Title: Os08g0433100 GDT1-like protein 5, Oryza sativa

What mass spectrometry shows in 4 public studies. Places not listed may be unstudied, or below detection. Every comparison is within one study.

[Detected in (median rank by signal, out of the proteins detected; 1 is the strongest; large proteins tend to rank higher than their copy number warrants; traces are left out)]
leaf (Oryza sativa with Magnaporthe oryzae) | #970 of 2300 (1 study)
leaf | #1700 of 5200 (4 studies, 830 to 4000)
seed | #1900 of 6000 (1 study)